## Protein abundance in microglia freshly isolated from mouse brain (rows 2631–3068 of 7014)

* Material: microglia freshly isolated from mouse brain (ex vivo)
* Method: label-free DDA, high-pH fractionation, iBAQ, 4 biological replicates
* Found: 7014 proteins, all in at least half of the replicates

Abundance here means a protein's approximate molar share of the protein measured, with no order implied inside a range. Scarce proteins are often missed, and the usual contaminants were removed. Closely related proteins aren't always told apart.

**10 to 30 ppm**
* Abcb7
* Abcd1
* Abcf2
* Acbd5
* Acot9/Acot10
* Acox1
* Acp6
* Add3
* Ago1
* Ahctf1
* Ahcyl2
* Alg2
* Alkbh5
* Ap5b1
* Appl1
* Arfgap2
* Arhgap30
* Arl2
* Armc8
* Arsa
* Arsg
* Ate1
* Atg12
* Bach1
* Bak1
* Bles03
* Bri3
* Camk1d
* Camk2a
* Camk2g
* Capn2
* Capns1
* Cars1
* Cast
* Cbll1
* Ccdc137
* Ccdc50
* Ccdc90b
* Ccnk
* Ccs
* Ccz1
* Cdc40
* Cdk19
* Cdk4
* Cdk5rap3
* Cdk6
* Cep170
* Chchd6
* Chmp6
* Chn2
* Chrac1
* Clns1a
* Cmc1
* Cnot3
* Cnot9
* Commd3
* Commd9
* Coq6
* Cox7c
* Cpt2
* Crat
* Ctc1
* Cuedc2
* Cul2
* Cux1
* Cyp20a1
* Dbr1
* Dctn6
* Dcun1d5
* Ddx31
* Derpc
* Dhx38
* Dhx8
* Dlgap4
* Dnajc2
* Dnmt1
* Dock10
* Dpagt1
* Ecpas
* Eif2b1
* Eif2s3y
* Eif4g3
* Ercc1
* Eri3
* Ermp1
* Faf1
* Fam114a2
* Fgd3
* Fgf2
* Frmd4a
* Gbf1
* Gbp3
* Gga1
* Gmeb2
* Gngt2
* Gnl2
* Gpaa1
* Gpr34
* Gps2
* H6pd
* Hsdl2
* Imp4
* Ing1
* Ints12
* Irf9
* Irgm1
* Kdsr
* Klc1
* Las1l
* Lman2l
* Lmf2
* Lnpk
* Lpcat1
* Lsm12
* Man1a2
* Mau2
* Mccc1
* Me2
* Med20
* Mepce
* Metap1
* Mfsd10
* Mgll
* Mitf
* Mlx
* Mmut
* Mnat1
* Mpp1
* Mre11
* Msh2
* Mtnd4
* Mtr
* Myadm
* Mycbp
* Naa10
* Nadk2
* Nat10
* Ndc1
* Ndufb1
* Ndufb6
* Neu4
* Nifk
* Nr2c2
* Nubp1
* Nudt9
* Ogg1
* Pals2
* Pcnt
* Pctp
* Pde12
* Pdhx
* Pdk3
* Phf11
* Pigk
* Pik3ap1
* Pitpnb
* Plgrkt
* Plxdc2
* Pogz
* Pold2
* Polr1d
* Polr2d
* Pphln1
* Ppil2
* Ppp1r9b
* Ppp2r5d
* Ppp6r3
* Ptgds
* Ptpn18
* Ptprz1
* Pus7
* Q9CRC3, UPF0235 protein C15orf40 homolog
* Rab39a
* Rabif
* Ranbp10
* Rbm4
* Rel
* Rfc2
* Rfc5
* Riox1
* Rnase4
* Rnaseh2a
* Rsrc1
* Rufy1
* Rxra
* Sap30
* Sdcbp
* Sec11c
* Sec14l2
* Selenoh
* Senp3
* Setd3
* Sh3glb2
* Sipa1
* Slc30a7
* Slc33a1
* Slc4a1ap
* Slc6a1
* Slc9a9
* Slu7
* Smarcc1
* Smyd5
* Spryd7
* Src
* Ss18
* Stim1
* Surf2
* Synj2bp
* Taf12
* Taf5
* Tbc1d13
* Tbc1d5
* Tes
* Tex10
* Themis2
* Tlr9
* Tm6sf1
* Tmed3
* Tmem192
* Tmem209
* Tmem230
* Tmem30a
* Tmx2
* Tns3
* Tor3a
* Trappc5
* Trim33
* Tsr2
* Tssc4
* Ttc9c
* Tubg1
* Txnrd2
* Uba5
* Ube2e3/Ube2e2
* Ubl4a
* Ubqln4
* Ubxn6
* Unk
* Urod
* Usp3
* Usp9x
* Utp18
* Vamp1
* Vma12
* Vps16
* Vps18
* Vps26c
* Vps37b
* Vps72
* Wac
* Wapl
* Wdr26
* Wdr33
* Wdr43
* Wdr46
* Ypel5
* Zc3hav1
* Znf148
* Znf652
* Znf800

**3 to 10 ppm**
* Abr
* Accs
* Actr1b
* Actr5
* Actr8
* Ada
* Agpat1
* Anapc2
* Arhgap5
* Arhgef1
* Arhgef2
* Atad3a
* Atf1
* Atp6ap2
* Atxn3
* Bccip
* Bdh1
* Bmp2k
* Bod1l
* Brms1l
* Cab39l
* Carm1
* Ccdc43
* Ccdc9
* Cd81
* Cfh
* Ciapin1
* Cnot1
* Coq9
* Cplx2
* Csnk1e
* Ctdspl2
* Dcun1d1
* Dnajc13
* Dnajc24
* Dock4
* Dpm3
* Dtd2
* Dync1li2
* Eef2k
* Eif2b4
* Eipr1
* Eml3
* Epsti1
* Ermn
* Fam118b
* Fam98c
* Far1
* Fbrsl1
* Fbxo6
* Fez2
* Galnt12
* Grk2
* Gsk3a
* Gtf2a1
* Gtf3c1
* Gtf3c3
* Haus8
* Hccs
* Hdac3
* Hhex
* Hikeshi
* Hspa1b
* Ilvbl
* Ino80c
* IntS13
* Ints4
* Ints5
* Ints9
* Irf2bp1
* Kat6a
* Kcnj10
* Kctd18
* Kif2a
* Leng8
* Lpp
* Lrrc57
* Lrrfip2
* Luc7l
* Lztfl1
* Map2k4
* Mark2
* Mien1
* Mms19
* Mob2
* Mob4
* Msh6
* Mtfr1l
* Mtnd1
* Myo1c
* Myo1e
* Ndrg3
* Nek9
* Nemp1
* Nfkb1
* Noc2l
* Nop9
* Nsa2
* Nt5dc1
* Nvl
* Osbpl11
* Oxsm
* Pacs1
* Pdcd11
* Pde2a
* Pef1
* Pgam5
* Phf6
* Plekha2
* Polr1g
* Polr2j
* Pop4
* Pop7
* Ppox
* Ppp2r5a
* Prorsd1
* Ptpn2
* Pus1
* Pus10
* Pwp1
* Rab12
* Rab3gap1
* Rfc3
* Rfx5
* Rmdn3
* Rnf170
* Rnf5
* Rrp7a
* Scaf1
* Scaf4
* Sec23ip
* Septin5
* Sfswap
* Slc25a45
* Slc35e1
* Sorbs2
* Sparcl1
* Spin1
* Stambp
* Stxbp3
* Sult1a1
* Tagln3
* Tatdn1
* Tbc1d22a
* Tbc1d9b
* Tbck
* Tdrd7
* Tma16
* Tmem160
* Tmem165
* Tmem41b
* Tom1
* Tor1b
* Tor4a
* Tpst2
* Trim3
* Trim5
* Trmt5
* Trnau1ap
* Trrap
* Tspan2
* Tsr1
* Tubb3
* Tut1
* Ubfd1
* Ubxn4
* Uprt
* Vac14
* Vcf1
* Vrk2
* Vti1a
* Yipf3
* Yipf4
* Yju2
* Zfx
* Znf143
* Zpr1
* Zscan26